Title: LRP1 (LDL receptor related protein 1) in Canis lupus

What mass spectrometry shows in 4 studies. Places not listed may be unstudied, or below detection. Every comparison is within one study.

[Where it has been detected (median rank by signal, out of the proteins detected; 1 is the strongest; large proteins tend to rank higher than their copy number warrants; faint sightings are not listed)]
mammary tumor: rank 110 of 2000 (1 study)
cerebrospinal fluid: rank 510 of 1000 (1 study)

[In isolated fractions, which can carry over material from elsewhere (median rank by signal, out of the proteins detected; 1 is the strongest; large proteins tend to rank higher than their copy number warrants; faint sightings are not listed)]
adipose-derived mesenchymal stem cells, culture medium: rank 92 of 770 (1 study)
cerebrospinal fluid, SEC fraction 4: rank 180 of 1100 (1 study)
cerebrospinal fluid, SEC fraction 5: rank 200 of 1200 (1 study)
dog uterine stromal cells, extracellular vesicles: rank 630 of 2200 (1 study)

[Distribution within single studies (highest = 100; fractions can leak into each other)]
fractions of cerebrospinal fluid: SEC fraction 4 100, SEC fraction 5 46, extracellular vesicles 11, depleted of abundant proteins 10, down to whole 9

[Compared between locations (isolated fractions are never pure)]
pooled cerebrospinal fluid from dogs | SEC fraction 3 vs SEC fraction 4 | 11× lower (n=3)
pooled cerebrospinal fluid from dogs | SEC fraction 3 vs SEC fraction 5 | 5.1× lower (n=3)